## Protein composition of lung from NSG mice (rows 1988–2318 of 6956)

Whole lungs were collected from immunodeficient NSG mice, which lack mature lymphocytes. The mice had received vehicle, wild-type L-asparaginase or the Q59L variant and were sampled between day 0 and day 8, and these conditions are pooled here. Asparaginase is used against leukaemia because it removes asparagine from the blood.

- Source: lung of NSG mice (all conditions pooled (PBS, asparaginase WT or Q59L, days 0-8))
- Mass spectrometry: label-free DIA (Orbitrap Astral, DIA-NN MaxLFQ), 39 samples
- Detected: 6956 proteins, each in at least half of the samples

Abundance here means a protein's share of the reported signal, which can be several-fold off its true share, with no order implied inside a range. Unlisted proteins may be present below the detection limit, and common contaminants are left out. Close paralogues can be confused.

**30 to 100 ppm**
- Abca3 [Q8R420]
- Abhd12 [Q99LR1]
- Abhd16a [Q9Z1Q2]
- Abi3bp [A0A338P6S8]
- Acad8 [Q9D7B6]
- Acap2 [Q6ZQK5]
- Acin1 [Q9JIX8]
- Acox2 [Q9QXD1]
- Acsl4 [Q9QUJ7]
- Acyp1 [P56376]
- Agpat3 [Q9D517]
- Ahcyl2 [Q68FL4]
- Aifm2 [Q8BUE4]
- Akr1b7 [P21300]
- Aldh16a1 [Q571I9]
- Ank3 [G5E8K5]
- Ankfy1 [Q810B6]
- Ankrd13a [Q80UP5]
- Anpep [P97449]
- Ap1m2 [Q9WVP1]
- Ap3d1 [O54774]
- Ap3s1 [Q9DCR2]
- Apip [Q9WVQ5]
- Aplp2 [Q06335]
- Apob [E9Q414]
- Araf [P04627]
- Arfgef2 [A2A5R2]
- Arhgap35 [Q91YM2]
- Arl15 [Q8BGR6]
- Arl3 [Q9WUL7]
- Aspscr1 [Q8VBT9]
- Atg3 [Q9CPX6]
- Atp13a1 [Q9EPE9]
- Bag6 [Q9Z1R2]
- Bin1 [O08539]
- Bles03 [Q8VD62]
- Bnip1 [Q6QD59]
- Bpnt1 [Q9Z0S1]
- Cacnb1 [Q8R3Z5]
- Capg [P24452]
- Cars1 [Q9ER72]
- Casp8 [O89110]
- Cbr4 [Q91VT4]
- Ccdc22 [Q9JIG7]
- Ccdc93 [Q7TQK5]
- Ces1f [Q91WU0]
- Cgnl1 [Q6AW69]
- Chd4 [Q6PDQ2]
- Clasp2 [Q8BRT1]
- Cmas [Q99KK2]
- Cmbl [Q8R1G2]
- Cmklr1 [P97468]
- Cnp [P16330]
- Cog6 [Q8R3I3]
- Col4a5 [Q63ZW6]
- Commd2 [Q8BXC6]
- Coro2b [Q8BH44]
- Coro7 [Q9D2V7]
- Cox7a1 [P56392]
- Cpn1 [Q9JJN5]
- Cpox [P36552]
- Cpq [Q9WVJ3]
- Crocc2 [F6XLV1]
- Cryab [P23927]
- Csad [Q9DBE0]
- Csk [P41241]
- Csnk2a2 [O54833]
- Ctdspl [P58465]
- Ctla2a [P12399]
- Cul1 [Q9WTX6]
- Cxadr [P97792]
- Cyp4v2 [Q9DBW0]
- Cyria [Q8BHZ0]
- Dcakd [Q8BHC4]
- Ddx23 [D3Z0M9]
- Ddx42 [Q810A7]
- Dhcr24 [Q8VCH6]
- Dhrs4 [Q99LB2]
- Diaph2 [O70566]
- Dip2c [E9PWR4]
- Dmd [P11531]
- Dmtn [Q9WV69]
- Dnaja1 [P63037]
- Dock4 [P59764]
- Dock7 [Q8R1A4]
- Dop1b [Q3UHQ6]
- Dpm1 [O70152]
- Dtd1 [Q9DD18]
- Echdc1 [Q9D9V3]
- Eea1 [Q8BL66]
- Ehmt1 [Q5DW34]
- Emb [P21995]
- Emc2 [Q9CRD2]
- Eml4 [Q3UMY5]
- Epn1 [Q80VP1]
- Eps15l1 [Q60902]
- Erbin [Q80TH2]
- Erc1 [Q99MI1]
- Exoc3 [Q6KAR6]
- Fam136a [Q9CR98]
- Fbln1 [Q08879]
- Fbp2 [P70695]
- Fcho2 [Q3UQN2]
- Fkbp11 [Q9D1M7]
- Fkbp5 [Q64378]
- Fkbp9 [Q9Z247]
- Fmnl1 [Q9JL26]
- Fmnl3 [Q6ZPF4]
- Fmo4 [Q8VHG0]
- Fmo5 [P97872]
- Galnt2 [Q6PB93]
- Gfpt1 [P47856]
- Ghitm [Q91VC9]
- Gid8 [Q9D7M1]
- Gipc2 [Q9Z2H7]
- Git1 [Q68FF6]
- Gng11 [P61953]
- Golga7 [Q91W53]
- Golgb1 [E9PVZ8]
- Golim4 [Q8BXA1]
- Gosr1 [O88630]
- Gpx7 [Q99LJ6]
- Grpel1 [Q99LP6]
- Gtf2i [Q9ESZ8]
- Gtpbp1 [O08582]
- Hbb-bh1 [P04444]
- Hexb [P20060]
- Hexim1 [Q8R409]
- Hgs [Q99LI8]
- Hmga1 [P17095]
- Hmgn5 [Q9JL35]
- Hnrnpab [Q99020]
- Hnrnph3 [D3Z3N4]
- Hnrnpll [Q921F4]
- Hook3 [Q8BUK6]
- Hsbp1 [Q9CQZ1]
- Hspa12a [Q8K0U4]
- Hspb8 [Q9JK92]
- Htra2 [Q9JIY5]
- Ifi204 [P0DOV2]
- Il1rap [Q61730]
- Inhca [Q9DBD0]
- Inpp5b [Q8K337]
- Itgam [P05555]
- Itgb3 [O54890]
- Itsn2 [Q9Z0R6]
- Kdsr [Q6GV12]
- Kit [P05532]
- Kpna4 [O35343]
- Krit1 [Q6S5J6]
- Ktn1 [Q61595]
- Lama2 [Q60675]
- Larp1 [Q6ZQ58]
- Lclat1 [Q3UN02]
- Letm1 [Q9Z2I0]
- Lgals9 [O08573]
- Lrrc8c [Q8R502]
- Lsm4 [Q9QXA5]
- Ltbp1 [Q8CG19]
- Ltf [P08071]
- Luc7l2 [Q7TNC4]
- Magi3 [Q9EQJ9]
- Mars1 [Q68FL6]
- Mbl1 [P39039]
- Mboat7 [Q8CHK3]
- Mcfd2 [Q8K5B2]
- Mdp1 [Q9D967]
- Metap2 [O08663]
- Mia3 [Q8BI84]
- Mindy1 [Q76LS9]
- Mink1 [Q9JM52]
- Mlxip [Q2VPU4]
- Mlycd [Q99J39]
- Mmp9 [P41245]
- Mms19 [Q9D071]
- Mon2 [Q80TL7]
- Mov10 [P23249]
- Mrc1 [Q61830]
- Mrtfb [P59759]
- Mtatp8 [P03930]
- Mthfd1l [Q3V3R1]
- Mtmr9 [Q9Z2D0]
- Mtnd1 [P03888]
- Mtor [Q9JLN9]
- Mtpn [P62774]
- Mup3 [P04939]
- Myef2 [Q8C854]
- Napsa [O09043]
- Nbea [Q9EPN1]
- Ncf2 [O70145]
- Nck1 [Q99M51]
- Nck2 [O55033]
- Neb [A0A571BF58]
- Nek7 [Q9ES74]
- Nek9 [Q8K1R7]
- Nit2 [Q9JHW2]
- Nmt1 [O70310]
- Nmt2 [O70311]
- Nr3c1 [P06537]
- Nt5c2 [Q3V1L4]
- Nt5c3a [Q9D020]
- Nt5dc2 [A0A2I3BR81]
- Nucb2 [P81117]
- Nudcd2 [Q9CQ48]
- Nudt21 [Q9CQF3]
- Nudt5 [Q9JKX6]
- Nup205 [B9EJ54]
- Ormdl2 [Q9CQZ0]
- Pacs1 [Q8K212]
- Paox [Q8C0L6]
- Pbdc1 [Q9D0B6]
- Pdhx [Q8BKZ9]
- Pdia5 [Q921X9]
- Pfkfb2 [P70265]
- Pfn2 [Q9JJV2]
- Pgm2l1 [Q8CAA7]
- Pgs1 [Q8BHF7]
- Pla2g15 [Q8VEB4]
- Plbd1 [Q8VCI0]
- Plgrkt [Q9D3P8]
- Pls1 [Q3V0K9]
- Plxnc1 [Q9QZC2]
- Ppa1 [Q9D819]
- Ppfibp2 [O35711]
- Ppme1 [Q8BVQ5]
- Ppp1r3f [Q9JIG4]
- Ppt1 [O88531]
- Prkaa1 [Q5EG47]
- Prkcb [P68404]
- Prkd2 [Q8BZ03]
- Prkg1 [P0C605]
- Prrc2a [Q7TSC1]
- Prxl2a [Q9CYH2]
- Psmd4 [O35226]
- Pspc1 [Q8R326]
- Ptbp3 [Q8BHD7]
- Ptges3 [Q9R0Q7]
- Ptprc [P06800]
- Ptprg [Q05909]
- Ptprm [P28828]
- Purb [O35295]
- Pycr2 [Q922Q4]
- Rab3d [P35276]
- Rad23a [P54726]
- Ralbp1 [Q62172]
- Ralgapb [Q8BQZ4]
- Raly [Q64012]
- Raph1 [F2Z3U3]
- Rasa3 [Q60790]
- Rbm14 [Q8C2Q3]
- Rcc1 [Q8VE37]
- Rcc2 [Q8BK67]
- Rcsd1 [Q3UZA1]
- Rela [Q04207]
- Renbp [P82343]
- Rgs3 [Q9DC04]
- Rhog [P84096]
- Rif1 [Q6PR54]
- Ripor1 [Q68FE6]
- Rpa2 [Q62193]
- Rps6ka1 [P18653]
- S100a6 [P14069]
- Sarg [Q8BI29]
- Scel [Q9EQG3]
- Sco1 [Q5SUC9]
- Scrn3 [Q3TMH2]
- Sec13 [Q9D1M0]
- Sec23ip [Q6NZC7]
- Sema4a [Q62178]
- Septin10 [Q8C650]
- Serpina3g [Q5I2A0]
- Serpina6 [Q06770]
- Sf3a2 [Q62203]
- Sf3a3 [Q9D554]
- Sfn [O70456]
- Sgcb [P82349]
- Sin3a [Q60520]
- Sipa1 [P46062]
- Slc12a4 [Q9JIS8]
- Slmap [Q3URD3]
- Smarca4 [Q3TKT4]
- Smarca5 [Q91ZW3]
- Smarcd2 [Q99JR8]
- Smc3 [Q9CW03]
- Smndc1 [Q8BGT7]
- Snrpa [Q62189]
- Snrpc [Q62241]
- Snx18 [Q91ZR2]
- Sparcl1 [P70663]
- Specc1l [Q2KN98]
- Sptlc1 [O35704]
- Srm [Q64674]
- Srp54 [P14576]
- Stk3 [Q9JI10]
- Sts [P50427]
- Sugt1 [Q9CX34]
- Syne1 [Q6ZWR6]
- Synj1 [Q8CHC4]
- Tbc1d10a [P58802]
- Tbca [P48428]
- Tbcd [Q8BYA0]
- Tecpr1 [Q80VP0]
- Tial1 [P70318]
- Timm44 [O35857]
- Timm50 [Q9D880]
- Tm9sf4 [Q8BH24]
- Tmcc3 [Q8R310]
- Tmed4 [Q8R1V4]
- Tnpo2 [Q99LG2]
- Tomm40 [Q9QYA2]
- Tpr [F6ZDS4]
- Tradd [Q3U0V2]
- Trappc2l [Q9JME7]
- Treml1 [Q8K558]
- Trip10 [Q8CJ53]
- Tsnax [Q9QZE7]
- Ttc9b [Q9D6E4]
- U2surp [Q6NV83]
- Uba7 [Q9DBK7]
- Uchl5 [Q9WUP7]
- Ugt1a7 [Q6ZQM8]
- Uqcrq [Q9CQ69]
- Usp4 [P35123]
- Usp7 [Q6A4J8]
- Vamp3 [P63024]
- Vps35l [Q8BWQ6]
- Vta1 [Q9CR26]
- Wbp2 [P97765]
- Wdr91 [Q7TMQ7]
- Xpo4 [Q9ESJ0]
- Xrn2 [Q9DBR1]